== CAR 11:0;OH ==

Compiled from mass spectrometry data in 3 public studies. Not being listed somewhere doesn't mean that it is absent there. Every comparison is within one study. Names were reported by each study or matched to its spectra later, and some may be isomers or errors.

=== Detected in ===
blood plasma (Homo sapiens); 1 study
colon (Mus musculus); 1 study
lung (Mus musculus); 1 study
skeletal muscle (tibialis anterior) (Mus musculus); 1 study
skeletal muscle (upper arm) (Mus musculus); 1 study